Title: CHLRE_13g586350v5 – Photolyase/cryptochrome alpha/beta domain-containing protein, Chlamydomonas reinhardtii

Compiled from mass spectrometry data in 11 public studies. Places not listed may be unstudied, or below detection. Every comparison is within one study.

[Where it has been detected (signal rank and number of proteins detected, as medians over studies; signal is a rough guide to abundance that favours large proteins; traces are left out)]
  cultured cells — no. 1900 of 3600 (8 studies, middle half 1700 to 2000)

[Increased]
  very low CO2 (24 h) vs high CO2, in wild type — Chlamydomonas reinhardtii CC-4349 cells grown photoautotrophically — 1.7× (n=6)

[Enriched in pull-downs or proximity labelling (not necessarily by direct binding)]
  HA-tagged uL5 pull-down (chloramphenicol) vs untagged control pull-down — anti-HA pull-downs from Chlamydomonas reinhardtii cells — 6.8× (n=3)
  uL5c-HA pull-down vs untagged control, both at 25 °C — anti-HA pull-downs of plastid ribosomes (uL5c-HA) from Chlamydomonas reinhardtii CC-1690 cells vs anti-HA pull-downs from Chlamydomonas reinhardtii CC-1690 cells without HA-tagged protein — quantified only in L5-HA 25C (n=3)
  uL5c-HA pull-down vs untagged control, both after 15 min at 40 °C — anti-HA pull-downs of plastid ribosomes (uL5c-HA) from Chlamydomonas reinhardtii CC-1690 cells vs anti-HA pull-downs from Chlamydomonas reinhardtii CC-1690 cells without HA-tagged protein — quantified only in L5-HA 15 min heat (n=3)